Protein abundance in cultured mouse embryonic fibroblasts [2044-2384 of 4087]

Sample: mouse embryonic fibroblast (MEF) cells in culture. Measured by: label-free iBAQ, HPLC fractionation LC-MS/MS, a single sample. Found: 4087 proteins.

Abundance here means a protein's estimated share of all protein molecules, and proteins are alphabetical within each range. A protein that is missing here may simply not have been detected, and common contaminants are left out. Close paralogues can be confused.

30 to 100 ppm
* Aldh9a1 [Q9JLJ2]
* Necap1 [Q9CR95]
* Nup37 [Q9CWU9]
* Plcb3 [P51432]
* Tmem41b [Q8K1A5]
* Zcchc24 [B2RVL6]

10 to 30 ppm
* Aacs [Q9D2R0]
* Aak1 [Q3UHJ0]
* Aars1 [Q8BGQ7]
* Abhd16a [Q9Z1Q2]
* Acin1 [Q9JIX8]
* Acsl4 [Q9QUJ7]
* Actc1 [P68033]
* Add1 [Q9QYC0]
* Adgre5 [Q9Z0M6]
* Adh5 [P28474]
* Afap1 [Q80YS6]
* Afg2a [Q3UMC0]
* Ago2 [Q8CJG0]
* Ahcyl1 [Q80SW1]
* Ahsa1 [Q8BK64]
* Akr1b8 [P45377]
* Akr7a2 [Q8CG76]
* Aldh1l2 [Q8K009]
* Alpl [P09242]
* Anxa11 [P97384]
* Ap3d1 [O54774]
* Apobec3 [Q99J72]
* Arhgap17 [Q3UIA2]
* Armc10 [Q9D0L7]
* Atl2 [Q6PA06]
* Atp6v1c1 [Q9Z1G3]
* Atp6v1d [P57746]
* Atp6v1f [Q9D1K2]
* Aup1 [P70295]
* Baiap2 [Q8BKX1]
* Bcs1l [Q9CZP5]
* Bnip1 [Q6QD59]
* Brk1 [Q91VR8]
* Bzw2 [Q91VK1]
* Cask [O70589]
* Cbfb [Q08024]
* Cbr1 [P48758]
* Cbx5 [Q61686]
* Ccar2 [Q8VDP4]
* Ccdc22 [Q9JIG7]
* Cd151 [O35566]
* Cd2ap [Q9JLQ0]
* Cdc42bpb [Q7TT50]
* Cers6 [Q8C172]
* Chchd1 [Q9CQA6]
* Cherp [Q8CGZ0]
* Chmp2a [Q9DB34]
* Chmp3 [Q9CQ10]
* Ckap5 [A2AGT5]
* Ckb [Q04447]
* Clca3a1 [Q9QX15]
* Clip1 [Q922J3]
* Cnot1 [Q6ZQ08]
* Cnot9 [Q9JKY0]
* Col4a1 [P02463]
* Commd2 [Q8BXC6]
* Cops3 [O88543]
* Cops5 [O35864]
* Cpsf3 [Q9QXK7]
* Crlf1 [Q9JM58]
* Cryab [P23927]
* Cstf3 [Q99LI7]
* Ctbp2 [P56546]
* Ctnnbl1 [Q9CWL8]
* Cul1 [Q9WTX6]
* Cybc1 [Q3TYS2]
* Dctn5 [Q9QZB9]
* Ddx19a [Q61655]
* Decr2 [Q9WV68]
* Dhcr7 [O88455]
* Dhfr [P00375]
* Dhodh [O35435]
* Dis3 [Q9CSH3]
* Dnajc2 [P54103]
* Dnm1l [Q8K1M6]
* Dpep1 [P31428]
* Dpf2 [Q61103]
* Dtd2 [Q8BHA3]
* Dusp3 [Q9D7X3]
* Ecsit [Q9QZH6]
* Eea1 [Q8BL66]
* Efemp1 [Q8BPB5]
* Efhd2 [Q9D8Y0]
* Eif4e2 [Q8BMB3]
* Epha2 [Q03145]
* Eps8 [Q08509]
* Erlin1 [Q91X78]
* Exosc3 [Q7TQK4]
* Exosc4 [Q921I9]
* Extl2 [Q9ES89]
* Ezr [P26040]
* Fam177a1 [Q8BR63]
* Fam98b [Q80VD1]
* Fbn1 [Q61554]
* Fcgrt [Q61559]
* Fip1l1 [Q9D824]
* Fxn [O35943]
* Fzd2 [Q9JIP6]
* Galk1 [Q9R0N0]
* Gga2 [Q6P5E6]
* Gigyf2 [Q6Y7W8]
* Gipc1 [Q9Z0G0]
* Gla [P51569]
* Glt8d1 [Q6NSU3]
* Glyr1 [Q922P9]
* Gm2a [Q60648]
* Gmppb [Q8BTZ7]
* Gmps [Q3THK7]
* Golga5 [Q9QYE6]
* Gps1 [Q99LD4]
* Grsf1 [Q8C5Q4]
* Hacd3 [Q8K2C9]
* Hars1 [Q61035]
* Hat1 [Q8BY71]
* Hdac2 [P70288]
* Hip1 [Q8VD75]
* Hnrnpul1 [Q8VDM6]
* Hprt1 [P00493]
* Hsd17b8 [P50171]
* Hspb8 [Q9JK92]
* Htra2 [Q9JIY5]
* Ifi202 [Q9R002]
* Ifi30 [Q9ESY9]
* Ifitm2 [Q99J93]
* Ik [Q9Z1M8]
* Ipo4 [Q8VI75]
* Ipo7 [Q9EPL8]
* Ist1 [Q9CX00]
* Itgb5 [O70309]
* Itpa [Q9D892]
* Ivd [Q9JHI5]
* Jak1 [P52332]
* Jup [Q02257]
* Khdc3 [Q9CWU5]
* Kif2a [P28740]
* Lemd2 [Q6DVA0]
* Limd2 [Q8BGB5]
* Lnpk [Q7TQ95]
* Lrrc47 [Q505F5]
* Lrrfip1 [Q3UZ39]
* Ltbp2 [O08999]
* Mak16 [Q8BGS0]
* Man1a2 [P39098]
* Map1a [Q9QYR6]
* Map1s [Q8C052]
* Map4k4 [P97820]
* Mat2a [Q3THS6]
* Mcat [Q8R3F5]
* Mcub [Q810S1]
* Micu2 [Q8CD10]
* Mphosph10 [Q810V0]
* Mrpl11 [Q9CQF0]
* Mrpl14 [Q9D1I6]
* Mrpl19 [Q9D338]
* Mrpl22 [Q8BU88]
* Mrpl3 [Q99N95]
* Mrpl38 [Q8K2M0]
* Mrpl4 [Q9DCU6]
* Mrpl44 [Q9CY73]
* Mrpl45 [Q9D0Q7]
* Mrpl50 [Q8VDT9]
* Mrps18c [Q8R2L5]
* Mrps26 [Q80ZS3]
* Mrps31 [Q61733]
* Mrrf [Q9D6S7]
* Msmo1 [Q9CRA4]
* Mta2 [Q9R190]
* Mtatp6 [P00848]
* Mtrf1 [Q8K126]
* Myo1e [E9Q634]
* Naa11 [Q3UX61]
* Naa25 [Q8BWZ3]
* Naga [Q9QWR8]
* Nans [Q99J77]
* Napg [Q9CWZ7]
* Ndufaf1 [Q9CWX2]
* Ndufaf2 [Q59J78]
* Ndufaf3 [Q9JKL4]
* Nedd4l [Q8CFI0]
* Nek7 [Q9ES74]
* Nherf1 [P70441]
* Nif3l1 [Q9EQ80]
* Nipsnap1 [O55125]
* Nol7 [Q9D7Z3]
* Nolc1 [E9Q5C9]
* Npc1 [O35604]
* Nup107 [Q8BH74]
* Nup54 [Q8BTS4]
* Nup58 [Q8R332]
* Nup88 [Q8CEC0]
* Nxf1 [Q99JX7]
* Nxn [P97346]
* Oard1 [Q8R5F3]
* Ociad2 [Q9D8W7]
* Odr4 [Q4PJX1]
* Osmr [O70458]
* Otub1 [Q7TQI3]
* Oxa1l [Q8BGA9]
* P2rx4 [Q9JJX6]
* P4ha3 [Q6W3F0]
* Pacsin2 [Q9WVE8]
* Papss2 [O88428]
* Pbdc1 [Q9D0B6]
* Pdcd5 [P56812]
* Pdlim4 [P70271]
* Pds5a [Q6A026]
* Pds5b [Q4VA53]
* Pef1 [Q8BFY6]
* Pex10 [B1AUE5]
* Pfdn2 [O70591]
* Pfkp [Q9WUA3]
* Pgs1 [Q8BHF7]
* Piezo1 [E2JF22]
* Pigt [Q8BXQ2]
* Pigu [Q8K358]
* Pip4k2b [Q80XI4]
* Pip4p1 [Q3TWL2]
* Pip4p2 [Q9CZX7]
* Pla2g4a [P47713]
* Plaur [P35456]
* Plcd1 [Q8R3B1]
* Plin2 [P43883]
* Plin3 [Q9DBG5]
* Plpbp [Q9Z2Y8]
* Plscr1 [Q9JJ00]
* Plxdc2 [Q9DC11]
* Pnn [O35691]
* Polr2j [O08740]
* Ppif [Q99KR7]
* Ppox [P51175]
* Ppp1r8 [Q8R3G1]
* Prkacb [P68181]
* Prkca [P20444]
* Prpf4 [Q9DAW6]
* Prpf6 [Q91YR7]
* Prss23 [Q9D6X6]
* Psmd9 [Q9CR00]
* Psme3 [P61290]
* Ptpmt1 [Q66GT5]
* Ptpn11 [P35235]
* Ptpn9 [O35239]
* Pttg1ip [Q8R143]
* Pycr3 [Q9DCC4]
* Q9D937, Uncharacterized protein C11orf98 homolog
* Qdpr [Q8BVI4]
* Rab12 [P35283]
* Rbm28 [Q8CGC6]
* Rbpms [Q9WVB0]
* Rfc5 [Q9D0F6]
* Rheb [Q921J2]
* Rhot1 [Q8BG51]
* Rp2 [Q9EPK2]
* Rrp12 [Q6P5B0]
* Rrp9 [Q91WM3]
* Rsl24d1 [Q99L28]
* Rtn3 [Q9ES97]
* Saysd1 [Q8K190]
* Sec23b [Q9D662]
* Selenos [Q9BCZ4]
* Sgta [Q8BJU0]
* Sh3bp1 [P55194]
* Slc12a7 [Q9WVL3]
* Slc27a3 [O88561]
* Slc27a4 [Q91VE0]
* Slc29a1 [Q9JIM1]
* Slc35b2 [Q91ZN5]
* Slc7a1 [Q09143]
* Slc9a1 [Q61165]
* Smarca4 [Q3TKT4]
* Smarcc1 [P97496]
* Smarcc2 [Q6PDG5]
* Smc1a [Q9CU62]
* Smpd2 [O70572]
* Snap47 [Q8R570]
* Sntb2 [Q61235]
* Snx17 [Q8BVL3]
* Snx7 [Q9CY18]
* Spryd7 [Q3TFQ1]
* Stam2 [O88811]
* Stx5 [Q8K1E0]
* Stx8 [O88983]
* Stxbp3 [Q60770]
* Sun1 [Q9D666]
* Supt16h [Q920B9]
* Surf1 [P09925]
* Svil [Q8K4L3]
* Syap1 [Q9D5V6]
* Sypl1 [O09117]
* Tamm41 [Q3TUH1]
* Tfam [P40630]
* Tfrc [Q62351]
* Tgfb3 [P17125]
* Thoc6 [Q5U4D9]
* Timm10b [Q9WV96]
* Timm17b [Q9Z0V7]
* Timm29 [Q8BGX2]
* Timp2 [P25785]
* Tln2 [Q71LX4]
* Tmem14c [Q9CQN6]
* Tmem222 [Q8BVA2]
* Tmem256 [Q5F285]
* Tmem30a [Q8VEK0]
* Tmx4 [Q8C0L0]
* Tnc [Q80YX1]
* Tnfrsf10b [Q9QZM4]
* Tns3 [Q5SSZ5]
* Tomm34 [Q9CYG7]
* Top2b [Q64511]
* Tpbg [Q9Z0L0]
* Tpp2 [Q64514]
* Trappc3 [O55013]
* Trir [Q9D735]
* Trmt112 [Q9DCG9]
* Tubb2a [Q7TMM9]
* U2surp [Q6NV83]
* Ube2k [P61087]
* Ubxn4 [Q8VCH8]
* Vbp1 [P61759]
* Vma22 [Q8VE99]
* Vps45 [P97390]
* Wasf2 [Q8BH43]
* Washc2 [Q6PGL7]
* Wdr43 [Q6ZQL4]
* Wfs1 [P56695]
* Xpnpep3 [B7ZMP1]
* Yars1 [Q91WQ3]
* Yipf3 [Q3UDR8]
* Zc3hav1 [Q3UPF5]
* Zdbf2 [Q5SS00]
* Zdhhc20 [Q5Y5T1]
* Zfr [O88532]
* Znf326 [O88291]
* Znf330 [Q922H9]
* Zw10 [O54692]
* Zwint [Q9CQU5]